## Adam9 (ADAM metallopeptidase domain 9), Rattus norvegicus [A0A8I5Y224]

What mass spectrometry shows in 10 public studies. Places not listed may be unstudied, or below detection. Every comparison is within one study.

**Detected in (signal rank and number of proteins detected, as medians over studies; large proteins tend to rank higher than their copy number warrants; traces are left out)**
R28 cells	no. 1800 of 4200 (1 study)
neurointermediate lobe of pituitary	no. 3300 of 7400 (2 studies, 2800 to 3800)
bone marrow mesenchymal stromal cells	no. 3500 of 7300 (1 study)
cultured neuronal cells	no. 3700 of 6300 (1 study)
glomerulus	no. 4000 of 6200 (1 study)
heart	no. 4600 of 6700 (1 study)

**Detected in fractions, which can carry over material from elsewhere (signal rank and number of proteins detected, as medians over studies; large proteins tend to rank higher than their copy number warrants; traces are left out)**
L6 myoblasts, membranes	no. 450 of 6200 (1 study)

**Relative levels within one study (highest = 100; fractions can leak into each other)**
microvascular fragment spheroids 100, angiotumoroids 39, tumor cell spheroids 37

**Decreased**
angiotumoroid (tumor cells plus microvascular fragments) vs microvascular fragment spheroid, in angiotumoroids of primary rat breast tumor cells co-cultured with adipose-derived microvascular fragments in low-attachment culture vs spheroids of rat adipose-derived microvascular fragments grown in low-attachment culture: 2.5-fold (n=4)
spontaneously hypertensive vs Wistar Kyoto rats, both 30 weeks old, in frontal cortex of 30-week-old rats: 2.7-fold (n=4)
3 days of differentiation vs undifferentiated myoblasts, in membrane-enriched fraction of rat L6 myoblast cell line differentiated into myotubes: 1.4-fold (n=3)
7-day myotubes vs undifferentiated myoblasts, in membrane-enriched fraction of rat L6 myoblast cell line differentiated into myotubes: 1.8-fold (n=3)